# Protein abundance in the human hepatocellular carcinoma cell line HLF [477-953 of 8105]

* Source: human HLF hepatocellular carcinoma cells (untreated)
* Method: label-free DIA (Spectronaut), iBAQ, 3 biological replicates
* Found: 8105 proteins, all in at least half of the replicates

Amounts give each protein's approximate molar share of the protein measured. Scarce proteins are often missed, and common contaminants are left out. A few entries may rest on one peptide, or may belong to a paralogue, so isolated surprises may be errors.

* TPM1: 280 ppm
* SF3B2: 280 ppm
* USP14: 280 ppm
* COX4I1: 280 ppm
* ATP5F1C: 280 ppm
* PRPS2: 280 ppm
* RBM14: 280 ppm
* EHD2: 270 ppm
* MTHFD1: 270 ppm
* PGLS: 270 ppm
* SMS: 270 ppm
* UBE2M: 270 ppm
* PFDN2: 270 ppm
* CDC37: 270 ppm
* SNU13: 270 ppm
* RAB10: 270 ppm
* PSMC4: 270 ppm
* FEN1: 270 ppm
* CSRP1: 270 ppm
* TXNL1: 270 ppm
* KHSRP: 260 ppm
* NSFL1C: 260 ppm
* ABCE1: 260 ppm
* FKBP2: 260 ppm
* DHX15: 260 ppm
* SLIRP: 260 ppm
* RSU1: 260 ppm
* PFN2: 260 ppm
* ERH: 260 ppm
* HNRNPR: 260 ppm
* COX5B: 260 ppm
* HDGF: 260 ppm
* SHMT2: 260 ppm
* EIF3I: 260 ppm
* PSMC1: 260 ppm
* ARL3: 260 ppm
* MCM7: 260 ppm
* SEPTIN9: 260 ppm
* ADRM1: 260 ppm
* SRM: 250 ppm
* BUB3: 250 ppm
* YARS1: 250 ppm
* FSCN1: 250 ppm
* COX6C: 250 ppm
* MYH10: 250 ppm
* DARS1: 250 ppm
* ACTR3: 250 ppm
* GART: 250 ppm
* TCEA1: 250 ppm
* CBR1: 250 ppm
* RALY: 250 ppm
* RTN4: 250 ppm
* IDH1: 250 ppm
* SSRP1: 250 ppm
* TOMM22: 250 ppm
* SRSF9: 250 ppm
* BANF1: 240 ppm
* CNN3: 240 ppm
* PSMB3: 240 ppm
* DTYMK: 240 ppm
* CORO1B: 240 ppm
* SF1: 240 ppm
* TBCB: 240 ppm
* CHP1: 240 ppm
* MCM3: 240 ppm
* SSB: 240 ppm
* UFM1: 240 ppm
* COPZ1: 240 ppm
* MYG1: 240 ppm
* PAFAH1B2: 230 ppm
* RAB2A: 230 ppm
* BTF3: 230 ppm
* ACOT7: 230 ppm
* ELOC: 230 ppm
* PSMD2: 230 ppm
* CDC42: 230 ppm
* PRPF19: 230 ppm
* HADHA: 230 ppm
* IGF2BP3: 230 ppm
* IGF2BP1: 230 ppm
* WDR77: 230 ppm
* PFDN1: 230 ppm
* PSMA3: 220 ppm
* G6PD: 220 ppm
* NQO1: 220 ppm
* EIF3C: 220 ppm
* BLVRB: 220 ppm
* CLNS1A: 220 ppm
* RAD23B: 220 ppm
* SNRPA1: 220 ppm
* PSMB4: 220 ppm
* SND1: 220 ppm
* SNRPB: 220 ppm
* CARHSP1: 220 ppm
* NUDT21: 220 ppm
* C1QBP: 220 ppm
* UGDH: 220 ppm
* CTPS1: 220 ppm
* DYNLRB2: 220 ppm
* BLVRA: 220 ppm
* PSMB5: 220 ppm
* PGRMC2: 220 ppm
* EFHD2: 220 ppm
* LAP3: 220 ppm
* PSME2: 210 ppm
* EIF3E: 210 ppm
* PUF60: 210 ppm
* KARS1: 210 ppm
* CAV1: 210 ppm
* DEK: 210 ppm
* GLUD1: 210 ppm
* SSR1: 210 ppm
* U2AF1: 210 ppm
* ACAT2: 210 ppm
* GOT1: 210 ppm
* EDF1: 210 ppm
* SEPTIN11: 210 ppm
* PSMD14: 210 ppm
* HARS1: 200 ppm
* EIF3H: 200 ppm
* AKR1A1: 200 ppm
* PSMD13: 200 ppm
* TPD52L2: 200 ppm
* CDK1: 200 ppm
* IQGAP1: 200 ppm
* ETF1: 200 ppm
* EIF3D: 200 ppm
* CMPK1: 200 ppm
* H2AC21: 200 ppm
* EIF1: 200 ppm
* GARS1: 200 ppm
* PSAT1: 200 ppm
* BZW1: 200 ppm
* VASP: 200 ppm
* RALB: 200 ppm
* RSL1D1: 200 ppm
* MYO1C: 200 ppm
* PFDN6: 200 ppm
* TRA2B: 200 ppm
* ARF4: 200 ppm
* SNRPA: 200 ppm
* DNAJC9: 200 ppm
* DAZAP1: 200 ppm
* PAFAH1B3: 190 ppm
* ANXA7: 190 ppm
* MAPK1: 190 ppm
* VPS26A: 190 ppm
* PDCD6IP: 190 ppm
* DUSP3: 190 ppm
* MAGOHB: 190 ppm
* PSMD3: 190 ppm
* CPSF6: 190 ppm
* PSMD12: 190 ppm
* GNPDA1: 190 ppm
* RANGAP1: 190 ppm
* TRAP1: 190 ppm
* NARS1: 190 ppm
* IPO7: 190 ppm
* RAB6A: 190 ppm
* TRMT112: 190 ppm
* MCM4: 190 ppm
* PCMT1: 190 ppm
* RRM2: 190 ppm
* UFD1: 190 ppm
* AHSA1: 190 ppm
* GNB2: 190 ppm
* MRTO4: 190 ppm
* CYB5R3: 190 ppm
* OTUB1: 190 ppm
* VARS1: 190 ppm
* EWSR1: 190 ppm
* EMD: 190 ppm
* CAPN2: 190 ppm
* CALU: 190 ppm
* PSMD7: 190 ppm
* EEF1A2: 180 ppm
* LRPPRC: 180 ppm
* FBL: 180 ppm
* MCM2: 180 ppm
* SF3B6: 180 ppm
* RBM3: 180 ppm
* PSMD4: 180 ppm
* HYOU1: 180 ppm
* TFRC: 180 ppm
* HDLBP: 180 ppm
* TXNDC12: 180 ppm
* EIF3L: 180 ppm
* MYOF: 180 ppm
* CLTA: 180 ppm
* EIF4A2: 180 ppm
* HSPH1: 180 ppm
* NAA50: 180 ppm
* ARL6IP5: 180 ppm
* MAP1LC3A: 180 ppm
* QDPR: 180 ppm
* PPIL1: 180 ppm
* RNPS1: 180 ppm
* PRMT5: 180 ppm
* ANXA4: 180 ppm
* EPRS1: 180 ppm
* GAGE13: 180 ppm
* CHORDC1: 180 ppm
* CRYZ: 180 ppm
* USP5: 180 ppm
* EIF1AX: 180 ppm
* TMX1: 180 ppm
* PYGB: 180 ppm
* PFDN4: 170 ppm
* G3BP2: 170 ppm
* LSM6: 170 ppm
* RPN2: 170 ppm
* NAA15: 170 ppm
* RAB5C: 170 ppm
* PSMB7: 170 ppm
* FARSB: 170 ppm
* UBA2: 170 ppm
* CAND1: 170 ppm
* FKBP4: 170 ppm
* PDHB: 170 ppm
* MCM6: 170 ppm
* STAU1: 170 ppm
* RAB5A: 170 ppm
* MAGI3: 170 ppm
* PPM1G: 170 ppm
* ARPC5: 170 ppm
* HNRNPA0: 170 ppm
* PPP1CC: 170 ppm
* MARS1: 170 ppm
* FAF1: 170 ppm
* TARS1: 170 ppm
* SRSF10: 170 ppm
* SEPTIN7: 170 ppm
* EIF3K: 170 ppm
* REEP5: 170 ppm
* UAP1: 170 ppm
* OLA1: 170 ppm
* COX7A2: 170 ppm
* SUMO1: 170 ppm
* APMAP: 170 ppm
* RNF169: 170 ppm
* PNP: 160 ppm
* SNX12: 160 ppm
* PQBP1: 160 ppm
* SPTBN1: 160 ppm
* VTA1: 160 ppm
* PPP1CA: 160 ppm
* OAT: 160 ppm
* BCAP31: 160 ppm
* NOP2: 160 ppm
* EMG1: 160 ppm
* TARDBP: 160 ppm
* DRG1: 160 ppm
* PSMD6: 160 ppm
* CTNNA1: 160 ppm
* CNPY2: 160 ppm
* H1-0: 160 ppm
* ADH5: 160 ppm
* DAD1: 160 ppm
* TOP1: 160 ppm
* UQCRC1: 160 ppm
* IDH2: 160 ppm
* PABPN1: 160 ppm
* HNRNPUL2: 160 ppm
* ECHS1: 160 ppm
* CBX5: 160 ppm
* VPS29: 160 ppm
* GLOD4: 160 ppm
* ANP32E: 160 ppm
* QARS1: 160 ppm
* LRRC47: 160 ppm
* GET3: 160 ppm
* EIF4E: 160 ppm
* CFL2: 160 ppm
* ADSL: 160 ppm
* SH3GL1: 160 ppm
* SLC25A6: 160 ppm
* RAB18: 160 ppm
* ATP2A2: 160 ppm
* DNAJC8: 160 ppm
* SKP1: 160 ppm
* SF3A3: 160 ppm
* CD44: 160 ppm
* ATP1B1: 160 ppm
* H1-1: 150 ppm
* TMEM109: 150 ppm
* TAX1BP3: 150 ppm
* LTA4H: 150 ppm
* CUTA: 150 ppm
* KRAS: 150 ppm
* PFKL: 150 ppm
* ESYT1: 150 ppm
* UFC1: 150 ppm
* AFAP1: 150 ppm
* TP53I3: 150 ppm
* EEF1E1: 150 ppm
* CLIC4: 150 ppm
* NAA10: 150 ppm
* TMED10: 150 ppm
* PITPNB: 150 ppm
* ATOX1: 150 ppm
* RBM39: 150 ppm
* MYL9: 150 ppm
* COPB1: 150 ppm
* STAT1: 150 ppm
* AIMP1: 150 ppm
* SF3A1: 150 ppm
* ETFA: 150 ppm
* MT-CO2: 150 ppm
* DDX6: 150 ppm
* U2SURP: 150 ppm
* PMVK: 150 ppm
* EIF4G1: 150 ppm
* CSNK2A1: 150 ppm
* SUGT1: 150 ppm
* FH: 150 ppm
* PRKAR1A: 150 ppm
* CSNK2B: 150 ppm
* ALDH7A1: 150 ppm
* ACTR1A: 150 ppm
* MCTS1: 150 ppm
* ABCB6: 140 ppm
* SNX2: 140 ppm
* FARSA: 140 ppm
* CAD: 140 ppm
* FAM50A: 140 ppm
* PSMF1: 140 ppm
* ASNS: 140 ppm
* PDLIM7: 140 ppm
* NPEPPS: 140 ppm
* PSMD8: 140 ppm
* NASP: 140 ppm
* SUPT16H: 140 ppm
* CHMP4B: 140 ppm
* CHCHD2: 140 ppm
* DDX1: 140 ppm
* SF3B3: 140 ppm
* EHD1: 140 ppm
* SPCS1: 140 ppm
* RCN1: 140 ppm
* BTF3L4: 140 ppm
* VAPB: 140 ppm
* MAT2B: 140 ppm
* COPS8: 140 ppm
* SDHB: 140 ppm
* CREB1: 140 ppm
* VBP1: 140 ppm
* UBXN1: 140 ppm
* RPL37A: 140 ppm
* COPA: 140 ppm
* RPA3: 140 ppm
* ILK: 140 ppm
* GRPEL1: 140 ppm
* CSDE1: 140 ppm
* ELOB: 140 ppm
* PRPS1: 140 ppm
* SFXN1: 140 ppm
* PGAM5: 140 ppm
* DNAJA1: 140 ppm
* EML4: 140 ppm
* NOP58: 140 ppm
* IL18: 140 ppm
* DDB1: 140 ppm
* UQCRC2: 140 ppm
* ARF6: 140 ppm
* SARS1: 130 ppm
* CAST: 130 ppm
* PAFAH1B1: 130 ppm
* KIF5B: 130 ppm
* TWF2: 130 ppm
* NUDT5: 130 ppm
* MTPN: 130 ppm
* HSD17B4: 130 ppm
* TLN1: 130 ppm
* GEMIN2: 130 ppm
* ITPA: 130 ppm
* SF3B1: 130 ppm
* EIF3J: 130 ppm
* RBX1: 130 ppm
* BOP1: 130 ppm
* GNPDA2: 130 ppm
* PCNP: 130 ppm
* EIF3M: 130 ppm
* TK1: 130 ppm
* TOMM34: 130 ppm
* GSS: 130 ppm
* HP1BP3: 130 ppm
* VDAC3: 130 ppm
* ADSS2: 130 ppm
* COX20: 130 ppm
* ENSA: 130 ppm
* WBP2: 130 ppm
* ATP5F1D: 130 ppm
* EIF4G2: 130 ppm
* TIMM13: 130 ppm
* RBM4B: 130 ppm
* LMAN2: 130 ppm
* CTSB: 130 ppm
* SPTAN1: 130 ppm
* RFC4: 130 ppm
* ATAD3A: 130 ppm
* DYNC1H1: 130 ppm
* DHFR: 130 ppm
* PEPD: 130 ppm
* RRBP1: 130 ppm
* GMPS: 130 ppm
* GDI1: 130 ppm
* PRKDC: 130 ppm
* PSMD1: 130 ppm
* TFAM: 130 ppm
* MRPL11: 130 ppm
* AIMP2: 130 ppm
* NUDCD2: 120 ppm
* MANF: 120 ppm
* PARP1: 120 ppm
* EIF5: 120 ppm
* ARPC2: 120 ppm
* CNEP1R1: 120 ppm
* UCK2: 120 ppm
* MRPS34: 120 ppm
* SERPINB6: 120 ppm
* BCCIP: 120 ppm
* UQCRFS1: 120 ppm
* FDPS: 120 ppm
* PDCD6: 120 ppm
* ABRACL: 120 ppm
* STOML2: 120 ppm
* DBN1: 120 ppm
* SLC25A11: 120 ppm
* ITGA3: 120 ppm
* CHMP2A: 120 ppm
* GALNT2: 120 ppm
* NAGK: 120 ppm
* ATXN2L: 120 ppm
* NHERF1: 120 ppm
* HAUS4: 120 ppm
* GTSF1: 120 ppm
* MRPL12: 120 ppm
* NPM3: 120 ppm
* HLA-A: 120 ppm
* LARS1: 120 ppm
* OCIAD1: 120 ppm
* DNM1L: 120 ppm
* CCDC124: 120 ppm
* DBNL: 120 ppm
* FAM110D: 120 ppm, detected in 2 of 3
* AP2B1: 120 ppm
* API5: 120 ppm
* RTRAF: 120 ppm
* TNPO1: 120 ppm
* NAPA: 120 ppm
* ACADVL: 120 ppm
* ACTR1B: 120 ppm
* DPYSL3: 120 ppm
* SAE1: 120 ppm
* RRAS: 120 ppm
* GTPBP4: 120 ppm
* REXO2: 120 ppm
* PPP1CB: 120 ppm
* AP2M1: 120 ppm
* SOD2: 120 ppm
* ACSL3: 120 ppm
* AK1: 120 ppm
* GSPT1: 120 ppm
* PIN1: 110 ppm
* XRN2: 110 ppm
* ADISSP: 110 ppm
* NOP56: 110 ppm
* PSPC1: 110 ppm
* ATP1B3: 110 ppm
* GCLM: 110 ppm
* NMT1: 110 ppm
* TMEM33: 110 ppm
* LSM4: 110 ppm
* CAPZA2: 110 ppm
* GPS1: 110 ppm
* GRB2: 110 ppm
* MYDGF: 110 ppm